Title: Homo sapiens PLEKHG3 – Pleckstrin homology domain-containing family G member 3 (entries 1 to 175 of 350)

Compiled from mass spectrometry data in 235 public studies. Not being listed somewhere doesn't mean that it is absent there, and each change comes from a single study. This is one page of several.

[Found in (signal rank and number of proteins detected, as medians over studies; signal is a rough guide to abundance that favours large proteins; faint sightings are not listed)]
AGS cells | rank 810 of 5300 (3 studies, 510 to 980)
iPSC-derived retinal pigment epithelium | rank 1600 of 7600 (1 study)
anterior lens capsule | rank 1500 of 5500 (1 study)
KYSE-270 cells | rank 1800 of 8300 (1 study)
bronchial epithelial cells (Homo sapiens with Severe acute respiratory syndrome coronavirus 2) | rank 1600 of 5400 (1 study)
bronchial epithelial cells | rank 1600 of 5500 (1 study)
N/TERT-1 keratinocytes | rank 1900 of 6900 (1 study)
SU.86.86 cells | rank 2200 of 7900 (1 study)
bronchial epithelial cells (Homo sapiens with Severe acute respiratory syndrome-related coronavirus) | rank 1900 of 5400 (1 study)
SW1463 cells | rank 2400 of 8600 (1 study)
urothelial cells (Homo sapiens with BK polyomavirus) | rank 2300 of 7500 (1 study)
urothelial cells | rank 2300 of 7500 (1 study)
CHLA-266 cells | rank 1400 of 2700 (1 study)
PSN1 cells | rank 2700 of 8900 (1 study)
GP2d cells | rank 2500 of 6700 (1 study)
intestinal organoid monolayers (Homo sapiens with microbial community) | rank 2500 of 6300 (1 study)
LS1034 cells | rank 2800 of 7900 (1 study)
kidney tubules | rank 2200 of 5000 (1 study)
urothelial tumoroids | rank 2000 of 3800 (1 study)
SK-MEL-28 cells | rank 3400 of 11000 (1 study)
kidney tubulointerstitium | rank 2700 of 6800 (1 study)
ERα-CALUX cells | rank 2300 of 4700 (1 study)
HaCaT cells | rank 3100 of 8400 (3 studies, 3000 to 4900)
HBEC3-KT cells | rank 2300 of 4600 (1 study)
BT-20 cells | rank 3100 of 8100 (1 study)
keratinocytes | rank 2200 of 3800 (2 studies, 1600 to 2700)
trophoblast stem cells | rank 2400 of 4400 (1 study)
liver | rank 2900 of 6600 (2 studies, 1200 to 4600)
head and neck squamous cell carcinoma tumor | rank 3400 of 9200 (1 study)
U2OS cells | rank 3100 of 7400 (9 studies, middle half 2200 to 3700)
LS180 cells | rank 3800 of 11000 (1 study)
ARPE-19 cells | rank 3300 of 8300 (1 study)
kidney tubular epithelial cells | rank 3600 of 9200 (1 study)
urothelial tumor cells | rank 2300 of 3700 (1 study)
A549-ACE2 cells (Homo sapiens with Severe acute respiratory syndrome coronavirus 2) | rank 3000 of 6300 (1 study)
Caco-2 cells | rank 3100 of 6800 (3 studies, 2000 to 3900)
BxPC-3 cells | rank 2300 of 3400 (2 studies, 2200 to 2300)
HaCaT cells (Homo sapiens with Human alphaherpesvirus 1) | rank 3000 of 5800 (1 study)
SCC13 cells | rank 2600 of 4400 (1 study)
hESC-derived organoids | rank 3300 of 7200 (1 study)
A549-ACE2 cells | rank 3200 of 6300 (1 study)
BeWo b30 cells | rank 2300 of 3400 (1 study)
LM2 cells | rank 3500 of 7400 (1 study)
enteroids | rank 3200 of 6300 (1 study)
MCF10A cells | rank 3500 of 7300 (4 studies, 2400 to 4400)
organotypic epidermis | rank 3400 of 6700 (1 study)
KM12 cells | rank 3400 of 6700 (1 study)
renal proximal tubular epithelial cells | rank 3600 of 7500 (1 study)
SW480 cells | rank 3900 of 8800 (2 studies, 2500 to 5300)
A549 cells (Homo sapiens with Influenza A virus) | rank 3900 of 8600 (1 study)
MDA-MB-468 cells | rank 4400 of 11000 (1 study)
SW1990 cells | rank 3500 of 7000 (1 study)
renal proximal tubular epithelial cells (Homo sapiens with BK polyomavirus) | rank 3700 of 7500 (1 study)
HAP1 cells | rank 3900 of 8600 (3 studies, 3900 to 4500)
Panc 10.05 cells | rank 3200 of 5500 (1 study)
MIA PaCa-2 cells | rank 4000 of 8600 (1 study)
white matter | rank 3600 of 6900 (1 study)
pancreatic neuroendocrine neoplasm | rank 3600 of 7000 (1 study)
D283 Med cells | rank 4300 of 9600 (1 study)
Caco-2 cells (Homo sapiens with Severe acute respiratory syndrome coronavirus 2) | rank 3100 of 5100 (4 studies, 2000 to 3800)
SNU-423 cells | rank 3600 of 6600 (1 study)
SCaBER cells | rank 3200 of 5400 (1 study)
OVCAR-3 cells | rank 4100 of 8700 (2 studies, 2800 to 5400)
proximal tubular epithelial cells | rank 3500 of 6400 (1 study)
limbal epithelial stem cells | rank 2900 of 4100 (1 study)
choroid plexus organoids | rank 3600 of 6300 (1 study)
OE33 cells | rank 3300 of 5500 (1 study)
HT-29 cells | rank 4100 of 8300 (4 studies, 3200 to 5200)
HPAC cells | rank 3600 of 6100 (1 study)
MDA-MB-231 cells | rank 3600 of 6400 (3 studies, 3600 to 6100)
kidney cortex | rank 3600 of 6200 (1 study)
iPSC-derived cardiomyocytes | rank 4800 of 11000 (1 study)
A549 cells | rank 3900 of 7300 (11 studies, middle half 3500 to 4900)
induced hepatocytes | rank 3600 of 5900 (1 study)
colon goblet cells | rank 3800 of 6800 (1 study)
Hep3B2.1-7 cells | rank 3800 of 6600 (1 study)
A-498 cells | rank 4000 of 7400 (1 study)
tumor | rank 3700 of 6200 (1 study)
MelJuSo cells | rank 3900 of 6700 (1 study)
retinal pigment epithelium | rank 4000 of 7100 (1 study)
A549-hACE2 cells (Homo sapiens with Severe acute respiratory syndrome coronavirus 2) | rank 3900 of 6700 (1 study)
induced pluripotent stem cells | rank 4200 of 7800 (11 studies, middle half 3600 to 4800)
MAST109 cells | rank 4500 of 8700 (1 study)
colorectal cancer organoids | rank 3800 of 6300 (2 studies)
HT-1080 cells | rank 4400 of 8500 (2 studies, 4000 to 4800)
EGI-1 cells | rank 3700 of 5800 (1 study)
HCCLM3 cells | rank 3700 of 5800 (1 study)
A549-hACE2 cells | rank 4000 of 6700 (1 study)
HCT116 cells | rank 4300 of 7600 (10 studies, middle half 4200 to 4300)
MCF7 cells | rank 4200 of 7200 (9 studies, middle half 3900 to 4700)
PEO1 cells | rank 3900 of 6300 (1 study)
embryoid bodies | rank 4200 of 7200 (1 study)
lentoid bodies | rank 4600 of 8700 (1 study)
A549 cells (Homo sapiens with Influenza B virus) | rank 3600 of 5300 (1 study)
gastric cancer cell lines | rank 4300 of 7500 (1 study)
MCF7 and T47D cells | rank 4300 of 7400 (1 study)
LNCaP cells | rank 4100 of 6700 (3 studies, 3100 to 4700)
EBC-1 cells | rank 4200 of 7100 (1 study)
OV231 cells | rank 4300 of 7200 (1 study)
embryonic stem cells | rank 4500 of 8000 (4 studies, 2600 to 4700)
A549 cells (Homo sapiens with Simian adenovirus Y25 with Severe acute respiratory syndrome coronavirus 2) | rank 4000 of 6400 (1 study)
colon organoids | rank 4400 of 7500 (1 study)
PC-3 cells | rank 4400 of 7600 (3 studies, 3700 to 5100)
ovarian clear cell carcinoma cells | rank 4000 of 6100 (1 study)
colorectal tumor | rank 5100 of 10000 (1 study)
intestinal epithelial cell monolayers | rank 3800 of 5500 (1 study)
Huh7 cells | rank 4500 of 7900 (6 studies, 3700 to 5600)
transplanted colon organoids | rank 4200 of 6700 (1 study)
SUM159PT cells | rank 4200 of 6800 (2 studies, 3900 to 4600)
Hs 578T cells | rank 3800 of 5500 (1 study)
LS174T cells | rank 4000 of 6000 (1 study)
ovarian tumor | rank 4500 of 7300 (1 study)
HFFF-TERT fibroblasts (Homo sapiens with human cytomegalovirus) | rank 4000 of 5800 (1 study)
Mast97 cells | rank 4900 of 8700 (1 study)
Huh7 cells (Homo sapiens with SARS coronavirus) | rank 4200 of 6500 (1 study)
OECM-1 cells | rank 4300 of 6700 (1 study)
liver spheroids | rank 4100 of 5900 (1 study)
iPSC-derived myoblasts | rank 4000 of 5700 (1 study)
Calu-3 cells | rank 4600 of 7400 (2 studies, 4000 to 5200)
OV81.2 cells | rank 4500 of 7200 (1 study)
pancreatic cancer cells | rank 4200 of 6300 (1 study)
KG-1a cells | rank 4200 of 6000 (1 study)
DU145 cells | rank 4200 of 6000 (1 study)
patient-derived tumoroids | rank 4400 of 6600 (1 study)
hTERT RPE-1 cells | rank 4800 of 7800 (2 studies, 4300 to 5300)
RKO cells | rank 4600 of 7200 (2 studies, 4300 to 5000)
HEK293 cells | rank 4700 of 7400 (6 studies, 2800 to 5700)
NCI-H660 cells | rank 5300 of 9500 (1 study)
HEK293T cells | rank 4700 of 7400 (8 studies, middle half 4400 to 5100)
TEX cells | rank 4500 of 6800 (1 study)
pancreatic islets | rank 4600 of 6900 (1 study)
SEM cells | rank 5000 of 8100 (1 study)
SNU-C5 cells | rank 5000 of 8000 (1 study)
MEL202 R625G-DEG cells | rank 5000 of 7900 (1 study)
exocrine pancreas | rank 4600 of 6700 (1 study)
SNU-C5 cells (Homo sapiens with Escherichia coli) | rank 5300 of 9100 (1 study)
SH-SY5Y cells | rank 5400 of 9400 (4 studies, 4900 to 5700)
PANC-1 cells | rank 5000 of 7800 (1 study)
KCNR cells | rank 5300 of 8700 (1 study)
DLD-1 cells | rank 5500 of 9300 (2 studies, 5100 to 5800)
Huh7 cells (Homo sapiens with Severe acute respiratory syndrome coronavirus 2) | rank 5000 of 7600 (1 study)
BE(2)-C cells | rank 4900 of 7400 (1 study)
metastatic pancreatic ductal adenocarcinoma tumor | rank 4800 of 7000 (1 study)
Flp-In T-REx 293 cells | rank 5300 of 8300 (1 study)
HepG2 cells | rank 5400 of 8300 (2 studies, 4800 to 6000)
Calu-3 cells (Homo sapiens with Severe acute respiratory syndrome coronavirus 2) | rank 5100 of 7400 (3 studies, 4200 to 5300)
foreskin fibroblasts | rank 5600 of 9000 (1 study)
293T cells | rank 5200 of 7600 (1 study)
293T cells (Homo sapiens with Severe acute respiratory syndrome coronavirus 2) | rank 5300 of 7600 (1 study)
1321N1 cells | rank 6700 of 11000 (1 study)
trophectoderm-like cells | rank 6000 of 8600 (1 study)

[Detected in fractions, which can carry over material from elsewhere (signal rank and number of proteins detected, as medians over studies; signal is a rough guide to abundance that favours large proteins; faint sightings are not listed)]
U2OS cells, chromatin | rank 720 of 3100 (1 study)
HEK293T cells, REEP5-positive ER membrane vesicles | rank 960 of 3700 (1 study)
HEK293T cells, microsomes | rank 1700 of 6400 (1 study)

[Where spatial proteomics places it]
nucleosol (UniProt gives cytoplasm and cytoskeleton) | HCC827 cells
nucleus, including speckles (UniProt gives cytoplasm and cytoskeleton) | HCC827 cells
mitochondrial matrix (UniProt gives cytoplasm and cytoskeleton) | U251 cells
actin cytoskeleton | HEK293 cells

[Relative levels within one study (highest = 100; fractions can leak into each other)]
upper aerodigestive tract cancer cell lines 100, endometrium cancer cell lines 68, esophagus cancer cell lines 61, urinary tract cancer cells 54, down to haematopoietic and lymphoid cancer cell lines 18
HCC1937 cells 100, HCC70 cells 100, HCC1954 cells 87, MCF7 cells 74, down to BT-549 cells 42
induced pluripotent stem cells 100, HT-29 cells 79, RKO cells 47
embryoid bodies 100, embryonic stem cells 91, foreskin fibroblasts 46
KOPN-8 cells 100, Kasumi-10 cells 95, SEM cells 67, SUP-B15 cells 58, down to NALL-1 cells 8
SU.86.86 cells 100, KYSE-270 cells 87, COR-L24 cells 9, TT cells 5
U2OS cells 100, HCT116 cells 48, RPE1 cells 39, HEK293T cells 26
Panc 10.05 cells 100, SW1990 cells 87, HPAC cells 84, AsPC-1 cells 21, down to MIA PaCa-2 cells 6
U2OS cells 100, A549 cells 38, MCF7 cells 29, LNCaP cells 21, down to GAMG cells 3
fractions of neural stem cells: nucleus 100, whole 38, cytosol 27
fractions of HEK293T cells: REEP5-positive ER membrane vesicles 100, microsomes 72, whole 20

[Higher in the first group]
FBL knockdown vs scrambled control, 96 h — cultured human cells — 1.3× (n=3)
BRG1 knockout after 8 months vs early time point — human HCT116 colorectal cancer cells — 1.7× (n=2)
MG132 (from 2 h after infection) vs no MG132, in vaccinia virus infection at 12 h — human HFFF-TERT fibroblasts — 2.2× (n=3)
iPSC 201B7 vs parental dermal fibroblasts — human induced pluripotent stem cells 201B7 vs human dermal fibroblasts HDF1388 in culture — quantified only in iPSC (n=3)
pro-fibrotic conditions (no bFGF, higher seeding density) vs control (bFGF) — decellularized extracellular matrix deposited by iPSC-derived cardiac fibroblasts — 5.1× (n=3)
day 11 of differentiation vs day 0 iPSCs — human Ff-I01 iPSCs differentiated into hepatocyte-like cells in 2D culture — 1.5× (n=3)